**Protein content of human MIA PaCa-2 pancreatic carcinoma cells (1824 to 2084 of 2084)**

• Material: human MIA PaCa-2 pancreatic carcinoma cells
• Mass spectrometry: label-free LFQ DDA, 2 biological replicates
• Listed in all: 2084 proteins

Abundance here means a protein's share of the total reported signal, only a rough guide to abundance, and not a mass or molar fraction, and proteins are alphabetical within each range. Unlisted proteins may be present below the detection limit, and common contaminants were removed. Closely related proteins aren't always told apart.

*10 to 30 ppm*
gene name	protein
AKAP8L	A-kinase anchor protein 8-like
ALDH4A1	Delta-1-pyrroline-5-carboxylate dehydrogenase, mitochondrial
APP	Amyloid-beta precursor protein
APPL1	DCC-interacting protein 13-alpha
ASS1	Argininosuccinate synthase
ATP2B4	Plasma membrane calcium-transporting ATPase 4
ATP6V1H	V-type proton ATPase subunit H
BAG3	BAG family molecular chaperone regulator 3
BCKDHB	2-oxoisovalerate dehydrogenase subunit beta, mitochondrial
BMS1	Ribosome biogenesis protein BMS1 homolog
BPNT1	3'(2'),5'-bisphosphate nucleotidase 1
BRD4	Bromodomain-containing protein 4
CAMK1	Calcium/calmodulin-dependent protein kinase type 1
CCDC47	PAT complex subunit CCDC47
CHMP1A	Charged multivesicular body protein 1a
CHP1	Calcineurin B homologous protein 1
CKMT1A	Creatine kinase U-type, mitochondrial
CLPX	ATP-dependent clpX-like chaperone, mitochondrial
COQ5	2-methoxy-6-polyprenyl-1,4-benzoquinol methylase, mitochondrial
DCUN1D1	DCN1-like protein 1
DDX54	ATP-dependent RNA helicase DDX54
DHRS11	Dehydrogenase/reductase SDR family member 11
DHX36	ATP-dependent DNA/RNA helicase DHX36
DR1	Protein Dr1
EDC3	Enhancer of mRNA-decapping protein 3
ELP2	Elongator complex protein 2
EXOSC6	Exosome complex component MTR3
GBA1	Lysosomal acid glucosylceramidase
GNG12	Guanine nucleotide-binding protein G(I)/G(S)/G(O) subunit gamma-12
GPKOW	G-patch domain and KOW motifs-containing protein
GTF3C4	General transcription factor 3C polypeptide 4
H1-0	Histone H1.0
HACL1	2-hydroxyacyl-CoA lyase 1
HCCS	Holocytochrome c-type synthase
HSPA14	Heat shock 70 kDa protein 14
HTRA1	Serine protease HTRA1
IRF3	Interferon regulatory factor 3
ISOC2	Isochorismatase domain-containing protein 2
KRI1	Protein KRI1 homolog
LMAN2L	VIP36-like protein
LSG1	Large subunit GTPase 1 homolog
LYPLA2	Acyl-protein thioesterase 2
LYPLAL1	Lysophospholipase-like protein 1
MBOAT7	Membrane-bound acylglycerophosphatidylinositol O-acyltransferase MBOAT7
MRPL54	Large ribosomal subunit protein mL54
MRPS25	Small ribosomal subunit protein mS25
MRPS27	Small ribosomal subunit protein mS27
MYADM	Myeloid-associated differentiation marker
NDUFA13	NADH dehydrogenase [ubiquinone] 1 alpha subcomplex subunit 13
NDUFV3	NADH dehydrogenase [ubiquinone] flavoprotein 3, mitochondrial
NIF3L1	NIF3-like protein 1
NOC4L	Nucleolar complex protein 4 homolog
NT5C2	Cytosolic purine 5'-nucleotidase
PDCD10	Programmed cell death protein 10
PIN4	Peptidyl-prolyl cis-trans isomerase NIMA-interacting 4
PMVK	Phosphomevalonate kinase
PPIL4	Peptidyl-prolyl cis-trans isomerase-like 4
PPM1A	Protein phosphatase 1A
PPP4C	Serine/threonine-protein phosphatase 4 catalytic subunit
PPP4R1	Serine/threonine-protein phosphatase 4 regulatory subunit 1
PPP6R3	Serine/threonine-protein phosphatase 6 regulatory subunit 3
PRAF2	PRA1 family protein 2
PRPF31	U4/U6 small nuclear ribonucleoprotein Prp31
PSME3IP1	PSME3-interacting protein
PSMG3	Proteasome assembly chaperone 3
PTCD3	Small ribosomal subunit protein mS39
PTK2	Focal adhesion kinase 1
PURA	Transcriptional activator protein Pur-alpha
PWP1	Periodic tryptophan protein 1 homolog
PYM1	Partner of Y14 and mago
RAB21	Ras-related protein Rab-21
RABL6	Rab-like protein 6
RCL1	RNA 3'-terminal phosphate cyclase-like protein
RFC3	Replication factor C subunit 3
RIOX2	Ribosomal oxygenase 2
RNMT	mRNA cap guanine-N(7) methyltransferase
RRAS2	Ras-related protein R-Ras2
SAFB2	Scaffold attachment factor B2
SCPEP1	Retinoid-inducible serine carboxypeptidase
SLC16A3	Monocarboxylate transporter 4
SLC4A7	Sodium bicarbonate cotransporter 3
STAT3	Signal transducer and activator of transcription 3
STK10	Serine/threonine-protein kinase 10
SYPL1	Synaptophysin-like protein 1
TBC1D13	TBC1 domain family member 13
TEX10	Testis-expressed protein 10
TMED4	Transmembrane emp24 domain-containing protein 4
TPMT	Thiopurine S-methyltransferase
TST	Thiosulfate sulfurtransferase
UBA5	Ubiquitin-like modifier-activating enzyme 5
UBE2G1	Ubiquitin-conjugating enzyme E2 G1
UBE2O	(E3-independent) E2 ubiquitin-conjugating enzyme
UBXN1	UBX domain-containing protein 1
WDR33	pre-mRNA 3' end processing protein WDR33
WDR70	WD repeat-containing protein 70
YTHDC1	YTH domain-containing protein 1
ZC3H18	Zinc finger CCCH domain-containing protein 18
ZMAT2	Zinc finger matrin-type protein 2

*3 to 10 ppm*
symbol	description
AAAS	Aladin
ACSL3	Fatty acid CoA ligase Acsl3
ACTR1B	Beta-centractin
ADAM9	Disintegrin and metalloproteinase domain-containing protein 9
AGPAT5	1-acyl-sn-glycerol-3-phosphate acyltransferase epsilon
AKAP17A	A-kinase anchor protein 17A
ANKRD50	Ankyrin repeat domain-containing protein 50
ARMT1	Damage-control phosphatase ARMT1
ASDURF	ASNSD1 upstream open reading frame protein
ATAD3B	ATPase family AAA domain-containing protein 3B
ATPAF2	ATP synthase mitochondrial F1 complex assembly factor 2
ATRX	Transcriptional regulator ATRX
CASP8	Caspase-8
CCDC25	Coiled-coil domain-containing protein 25
CDC73	Parafibromin
CHRAC1	Chromatin accessibility complex protein 1
CMTR1	Cap-specific mRNA (nucleoside-2'-O-)-methyltransferase 1
COL1A2	Collagen alpha-2(I) chain
COX19	Cytochrome c oxidase assembly protein COX19
CPD	Carboxypeptidase D
CPSF1	Cleavage and polyadenylation specificity factor subunit 1
CSTF2T	Cleavage stimulation factor subunit 2 tau variant
CSTF3	Cleavage stimulation factor subunit 3
DBT	Lipoamide acyltransferase component of branched-chain alpha-keto acid dehydrogenase complex, mitochondrial
DCP1A	mRNA-decapping enzyme 1A
DCUN1D5	DCN1-like protein 5
DERA	Deoxyribose-phosphate aldolase
DST	Dystonin
EHMT1	Histone-lysine N-methyltransferase EHMT1
EIF2B4	Translation initiation factor eIF2B subunit delta
EIF2B5	Translation initiation factor eIF2B subunit epsilon
EMC1	ER membrane protein complex subunit 1
EMC2	ER membrane protein complex subunit 2
EPS15L1	Epidermal growth factor receptor substrate 15-like 1
ERI1	3'-5' exoribonuclease 1
FN3K	Fructosamine-3-kinase
FSD1	Fibronectin type III and SPRY domain-containing protein 1
GGH	Gamma-glutamyl hydrolase
GPATCH4	G patch domain-containing protein 4
GPATCH8	G patch domain-containing protein 8
GTF2F1	General transcription factor IIF subunit 1
HACD3	Very-long-chain (3R)-3-hydroxyacyl-CoA dehydratase 3
HEATR3	HEAT repeat-containing protein 3
HERC4	Probable E3 ubiquitin-protein ligase HERC4
HK2	Hexokinase-2
HTATSF1	17S U2 SnRNP complex component HTATSF1
ILK	Scaffold protein ILK
IMPA1	Inositol monophosphatase 1
IRF2BP1	Interferon regulatory factor 2-binding protein 1
IRF2BPL	Probable E3 ubiquitin-protein ligase IRF2BPL
ISYNA1	Inositol-3-phosphate synthase 1
KYAT3	Kynurenine--oxoglutarate transaminase 3
LARP4B	La-related protein 4B
LIMS1	LIM and senescent cell antigen-like-containing domain protein 1
LOXL2	Lysyl oxidase homolog 2
MAP1A	Microtubule-associated protein 1A
MBD3	Methyl-CpG-binding domain protein 3
MCCC1	Methylcrotonoyl-CoA carboxylase subunit alpha, mitochondrial
MCU	Calcium uniporter protein, mitochondrial
MED15	Mediator of RNA polymerase II transcription subunit 15
MEPCE	7SK snRNA methylphosphate capping enzyme
MRPL2	Large ribosomal subunit protein uL2m
MRPL21	Large ribosomal subunit protein bL21m
MRPL22	Large ribosomal subunit protein uL22m
MRPL23	Large ribosomal subunit protein uL23m
MRPL4	Large ribosomal subunit protein uL4m
MRPL47	Large ribosomal subunit protein uL29m
MRPS23	Small ribosomal subunit protein mS23
MRPS34	Small ribosomal subunit protein mS34
MRPS9	Small ribosomal subunit protein uS9m
MTOR	Serine/threonine-protein kinase mTOR
MTX1	Metaxin-1
NAA25	N-alpha-acetyltransferase 25, NatB auxiliary subunit
NADK2	NAD kinase 2, mitochondrial
NAGK	N-acetyl-D-glucosamine kinase
NAPG	Gamma-soluble NSF attachment protein
NDUFA10	NADH dehydrogenase [ubiquinone] 1 alpha subcomplex subunit 10, mitochondrial
NDUFAF7	Protein arginine methyltransferase NDUFAF7, mitochondrial
NDUFB9	NADH dehydrogenase [ubiquinone] 1 beta subcomplex subunit 9
NDUFS7	NADH dehydrogenase [ubiquinone] iron-sulfur protein 7, mitochondrial
NFAT5	Nuclear factor of activated T-cells 5
NFKB1	Nuclear factor NF-kappa-B p105 subunit
NMT2	Glycylpeptide N-tetradecanoyltransferase 2
NOL10	Nucleolar protein 10
NOL7	U3 small nucleolar RNA-associated protein NOL7
NOMO2/NOMO3	BOS complex subunit NOMO2
NR3C1	Glucocorticoid receptor
NSUN5	28S rRNA (cytosine-C(5))-methyltransferase
NTPCR	Cancer-related nucleoside-triphosphatase
NUMBL	Numb-like protein
NXF1	Nuclear RNA export factor 1
OSBPL9	Oxysterol-binding protein-related protein 9
OXSR1	Serine/threonine-protein kinase OSR1
PAPOLA	Poly(A) polymerase alpha
PDIA5	Protein disulfide-isomerase A5
PDRG1	p53 and DNA damage-regulated protein 1
PHKB	Phosphorylase b kinase regulatory subunit beta
PKN2	Serine/threonine-protein kinase N2
POLR1A	DNA-directed RNA polymerase I subunit RPA1
POSTN	Periostin
PPP1R10	Serine/threonine-protein phosphatase 1 regulatory subunit 10
PRCP	Lysosomal Pro-X carboxypeptidase
PRKACA	cAMP-dependent protein kinase catalytic subunit alpha
PRKRA	Interferon-inducible double-stranded RNA-dependent protein kinase activator A
PROCR	Endothelial protein C receptor
PSMG1	Proteasome assembly chaperone 1
PSMG4	Proteasome assembly chaperone 4
PTX3	Pentraxin-related protein PTX3
QTRT2	Queuine tRNA-ribosyltransferase accessory subunit 2
RBBP8	DNA endonuclease RBBP8
RNASEH2A	Ribonuclease H2 subunit A
RNF2	E3 ubiquitin-protein ligase RING2
RPAP3	RNA polymerase II-associated protein 3
RRAGC/RRAGD	Ras-related GTP-binding protein C
SHPK	Sedoheptulokinase
SLC35F6	Solute carrier family 35 member F6
SLC39A10	Zinc transporter ZIP10
SMAP1	Stromal membrane-associated protein 1
SMN1	Survival motor neuron protein
SNTB2	Beta-2-syntrophin
SNX27	Sorting nexin-27
SPC24	Kinetochore protein Spc24
SPCS3	Signal peptidase complex subunit 3
SPRY4	Protein sprouty homolog 4
SRGAP1	SLIT-ROBO Rho GTPase-activating protein 1
SRR	Serine racemase
SYMPK	Symplekin
TAF7	Transcription initiation factor TFIID subunit 7
TAMM41	Phosphatidate cytidylyltransferase, mitochondrial
TARS2	Threonine--tRNA ligase, mitochondrial
TBC1D10B	TBC1 domain family member 10B
TBC1D15	TBC1 domain family member 15
TFB2M	Dimethyladenosine transferase 2, mitochondrial
THOC2	THO complex subunit 2
TOP2A	DNA topoisomerase 2-alpha
TRIM56	E3 ubiquitin-protein ligase TRIM56
TRMT5	tRNA (guanine(37)-N(1))-methyltransferase
TSPO	Translocator protein
TTC27	Tetratricopeptide repeat protein 27
TXNDC9	Thioredoxin domain-containing protein 9
UQCC1	Ubiquinol-cytochrome c reductase complex assembly factor 1
USP24	Ubiquitin carboxyl-terminal hydrolase 24
UTP3	Something about silencing protein 10
VPS4A	Vacuolar protein sorting-associated protein 4A
YTHDF1	YTH domain-containing family protein 1
ZMPSTE24	CAAX prenyl protease 1 homolog
ZMYM3	Zinc finger MYM-type protein 3
ZNF217	Zinc finger protein 217
ZNF280C	Zinc finger protein 280C
ZNF428	Zinc finger protein 428
ZPR1	Zinc finger protein ZPR1

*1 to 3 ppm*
gene name	description
GINS2	DNA replication complex GINS protein PSF2
HECTD3	E3 ubiquitin-protein ligase HECTD3
MSTO1	Protein misato homolog 1
NHEJ1	Non-homologous end-joining factor 1
NUF2	Kinetochore protein Nuf2
PDF	Peptide deformylase, mitochondrial
RABGEF1	Rab5 GDP/GTP exchange factor
RIOX1	Ribosomal oxygenase 1
RP9	Retinitis pigmentosa 9 protein
SMYD3	Histone-lysine N-methyltransferase SMYD3
SPAG7	Sperm-associated antigen 7
THOC5	THO complex subunit 5